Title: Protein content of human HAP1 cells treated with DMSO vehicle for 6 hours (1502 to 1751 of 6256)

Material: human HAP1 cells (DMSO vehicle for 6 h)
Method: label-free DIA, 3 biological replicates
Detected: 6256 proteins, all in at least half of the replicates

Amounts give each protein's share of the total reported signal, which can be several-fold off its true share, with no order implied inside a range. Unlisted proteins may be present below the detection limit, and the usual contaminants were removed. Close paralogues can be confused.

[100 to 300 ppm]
Gene,Accession
ADD1,P35611
ADK,P55263
AIP,O00170
AP1M1,Q9BXS5
ATR,Q13535
BDH2,Q9BUT1
CA2,P00918
CAPN2,P17655
CEBPZ,Q03701
CHMP4B,Q9H444
CISD1,Q9NZ45
CNPY2,Q9Y2B0
CYFIP1,Q7L576
DRG2,P55039
DTYMK,P23919
EMG1,Q92979
ENAH,Q8N8S7
ENSA,O43768
EPB41L5,Q9HCM4
FLII,Q13045
FTSJ3,Q8IY81
GAMT,Q14353
GNS,P15586
GPKOW,Q92917
IMPA1,P29218
IWS1,Q96ST2
KRT8,P05787
LYAR,Q9NX58
MCMBP,Q9BTE3
MRPL22,Q9NWU5
MTAP,Q13126
NCBP1,Q09161
NDUFA8,P51970
NDUFS5,O43920
NLN,Q9BYT8
NUP88,Q99567
NUP98,P52948
PAPSS2,O95340
PDCD6,O75340
PDCL3,Q9H2J4
PIR,O00625
PITRM1,Q5JRX3
PLIN3,O60664
PLOD3,O60568
POLE3,Q9NRF9
POP7,O75817
PPP6R3,Q5H9R7
RFC4,P35249
RPL7L1,Q6DKI1
RPP25,Q9BUL9
RRAGA/RRAGB,Q7L523
RTN3,O95197
SACM1L,Q9NTJ5
SDCBP,O00560
SPR,P35270
STOML2,Q9UJZ1
TNPO2,O14787
TOMM70,O94826
TP53BP1,Q12888
TSPAN3,O60637
VRK1,Q99986
XPO5,Q9HAV4

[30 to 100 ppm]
Symbol,Accession
ABCB7,O75027
ABHD10,Q9NUJ1
AK3,Q9UIJ7
AKR7A2,O43488
AMPD2,Q01433
AP3B2/AP3B1,Q13367
APOO,Q9BUR5
ARF5,P84085
ARHGAP17,Q68EM7
ARL1,P40616
ASF1A,Q9Y294
ATG3,Q9NT62
ATP6AP1,Q15904
CAST,P20810
CDK11A/CDK11B,Q9UQ88
CDK5,Q00535
CFAP298,P57076
CFDP1,Q9UEE9
CHD1/CHD6/CHD2/…,O14646
CHERP,Q8IWX8
CHM,P24386
CHMP2A,O43633
CIAO1,O76071
CIRBP,Q14011
CKS1B,P61024
CLTB,P09497
CNP,P09543
COASY,Q13057
COPG2,Q9UBF2
COX7A2,P14406
CPNE1,Q99829
CPSF1,Q10570
CPVL,Q9H3G5
CRK,P46108
CRTAP,O75718
CSTF1,Q05048
CSTF3,Q12996
CTBP2,P56545
CTNNA1/CTNNA2,P35221
CUL2,Q13617
CUL4B,Q13620
CYP51A1,Q16850
DAD1,P61803
DAP3,P51398
DCAF7,P61962
DCTN1,Q14203
DCTPP1,Q9H773
DCUN1D5/DCUN1D4,Q9BTE7
DDX20,Q9UHI6
DECR1,Q16698
DHX30,Q7L2E3
DIAPH1,O60610
DPP3,Q9NY33
DYNC1I2,Q13409
DYNLRB1,Q9NP97
EDC4,Q6P2E9
EFL1,Q7Z2Z2
EFNB1,P98172
EIF2B5,Q13144
ELAC2,Q9BQ52
ENY2,Q9NPA8
EPB41L3,Q9Y2J2
EXOSC3,Q9NQT5
EXOSC7,Q15024
EXOSC8,Q96B26
FAF1,Q9UNN5
FAH,P16930
FBXO22,Q8NEZ5
FDFT1,P37268
FKBP5,Q13451
FXR2,P51116
GAPVD1,Q14C86
GCSH,P23434
GEMIN5,Q8TEQ6
GFUS,Q13630
GMFB,P60983
GNL1,P36915
GOPC,Q9HD26
GORASP2,Q9H8Y8
GPX8,Q8TED1
HDGFL2,Q7Z4V5
HECTD1,Q9ULT8
IPO11,Q9UI26
JPT1,Q9UK76
KIF22,Q14807
KIFBP,Q96EK5
KTN1,Q86UP2
LAMTOR1,Q6IAA8
LSG1,Q9H089
LSS,P48449
MLEC,Q14165
MRPL11,Q9Y3B7
MRPL24,Q96A35
MRPL54,Q6P161
MRPS17,Q9Y2R5
MRPS23,Q9Y3D9
MSH3,P20585
MTHFS,P49914
MVD,P53602
MYEF2,Q9P2K5
NCAPH,Q15003
NDC1,Q9BTX1
NDUFB3,O43676
NDUFB9,Q9Y6M9
NELFA,Q9H3P2
NOL7,Q9UMY1
NOP16,Q9Y3C1
NQO1,P15559
NT5DC2,Q9H857
NUDT4B/NUDT4,A0A024RBG1
NUP62,P37198
OGFOD1,Q8N543
OSBPL6,Q9BZF3
OSTC,Q9NRP0
OXCT1/OXCT2,P55809
PAK1IP1,Q9NWT1
PDCD11,Q14690
PDE12,Q6L8Q7
PDLIM5,Q96HC4
PDS5A,Q29RF7
PGM1,P36871
PLA2G4A,P47712
PLOD1,Q02809
PLPBP,O94903
PMVK,Q15126
POLDIP3,Q9BY77
POLR2B,P30876
POP1,Q99575
PPIE,Q9UNP9
PPP1R10,Q96QC0
PRKACA,P17612
PRPF3,O43395
PRPF38A,Q8NAV1
PSMD9,O00233
PSMF1,Q92530
RAD21,O60216
RAE1,P78406
RB1,P06400
RBBP5,Q15291
RFC2,P35250
RFC3,P40938
RFC5,P40937
RMDN1,Q96DB5
RPL37,P61927
RRBP1,Q9P2E9
SBNO1,A3KN83
SCAMP3,O14828
SCRIB,Q14160
SCRN1,Q12765
SEC23IP,Q9Y6Y8
SEPTIN6,Q14141
SERINC1,Q9NRX5
SF3B4,Q15427
SH3GL2/SH3GL1,Q99962
SLC12A7,Q9Y666
SLC25A24,Q6NUK1
SMARCA1,P28370
SMPD4,Q9NXE4
SNCA,P37840
SNX6,Q9UNH7
SPAG7,O75391
SPCS3,P61009
SPTLC1,O15269
SRRM1,Q8IYB3
STAT3,P40763
STT3B,Q8TCJ2
SUCLG2,Q96I99
SYAP1,Q96A49
THOC3,Q96J01
TIMM23B/TIMM23,Q5SRD1
TM9SF4,Q92544
TMOD3,Q9NYL9
TOR1AIP2,Q8NFQ8
TRAPPC3,O43617
TTC9C,Q8N5M4
TWF1,Q12792
TXLNA,P40222
TXNDC9,O14530
UBA6,A0AVT1
UBE2O,Q9C0C9
UBL5,Q9BZL1
UBTF,P17480
UGGT1,Q9NYU2
URB2,Q14146
USP47,Q96K76
UTP15,Q8TED0
VMA21,Q3ZAQ7
ZC3HAV1,Q7Z2W4